NADH dehydrogenase [ubiquinone] 1 alpha subcomplex subunit 2 (NDUFA2) in Sus scrofa [F1RGE3]

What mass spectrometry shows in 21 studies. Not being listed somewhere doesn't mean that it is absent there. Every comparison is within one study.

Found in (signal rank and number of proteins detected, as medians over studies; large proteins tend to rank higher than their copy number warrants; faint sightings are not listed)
- heart [#120 of 2400 (1 study)]
- sperm [#210 of 1800 (1 study)]
- heart left ventricle [#300 of 2400 (2 studies, 210 to 380)]
- duodenum [#410 of 3500 (1 study)]
- cecum [#480 of 3500 (1 study)]
- longissimus dorsi muscle [#600 of 5100 (1 study)]
- sperm [#360 of 1700 (1 study)]
- caudate nucleus [#630 of 5100 (1 study)]
- pancreas [#850 of 6500 (2 studies, 810 to 880)]
- cerebral cortex [#780 of 4600 (1 study)]
- proximal colon [#680 of 3500 (1 study)]
- pancreatic ductal organoids [#1200 of 8300 (1 study)]
- liver [#1100 of 5600 (1 study)]
- ileum [#890 of 3300 (1 study)]
- stomach pylorus [#900 of 3000 (1 study)]
- jejunum [#1000 of 3500 (1 study)]
- kidney [#1100 of 3300 (1 study)]
- granulosa cells [#1400 of 3700 (2 studies, 1300 to 1500)]
- distal colon [#1300 of 3200 (1 study)]
- peripheral blood mononuclear cells [#1400 of 2800 (1 study)]
- lung [#1500 of 2800 (2 studies, 520 to 2500)]
- anterior pituitary cells [#2900 of 6400 (1 study)]

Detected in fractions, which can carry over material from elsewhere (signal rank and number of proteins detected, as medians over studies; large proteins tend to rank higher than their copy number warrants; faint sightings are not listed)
- gastric parietal cells, stimulation-associated vesicles [#580 of 2400 (1 study)]

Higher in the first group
- 6 months vs 0 months old, large-body Lijiang pigs — longissimus dorsi muscle of large-body Lijiang pigs — 1.9x (n=3)

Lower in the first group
- Duchenne muscular dystrophy model (DMD exon 52 deletion) vs wild type — skeletal muscle (tibialis cranialis) of 3.5-month-old pigs — 2.6x (n=3)